**PP_0086 (Dodecin flavoprotein) in Pseudomonas putida [Q88RP3]**

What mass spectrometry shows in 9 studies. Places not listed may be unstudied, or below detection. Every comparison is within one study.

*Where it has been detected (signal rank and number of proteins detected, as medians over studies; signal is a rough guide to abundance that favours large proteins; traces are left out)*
cultured cells [rank 930 of 2000 (8 studies, middle half 740 to 1100)]

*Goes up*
Pseudomonas putida KT2440 wild-type strain cultures; acetate vs glucose as carbon source: 10-fold (n=3)
Pseudomonas putida KT2440 CRISPRi strains engineered for isoprenol production; CRISPRi PP_0368+PP_0812+PP_0814 vs control strain: quantified only in 0368+0812+0814 (n=3)

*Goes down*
engineered Pseudomonas putida KT2440 strain 2162 cells; gacA deletion vs parent strain: 3-fold (n=4)
genome-reduced Pseudomonas putida KT2440 SEM1.4 cells grown on acetate minimal medium; acetate-evolved clone vs parental strain, both grown in 100 mM acetate: 2-fold (n=4)
genome-reduced Pseudomonas putida KT2440 SEM1.4 cells grown on acetate minimal medium; gacA E197K and fabB L77P double mutant vs parental strain, both grown in 100 mM acetate: 2.1-fold (n=4)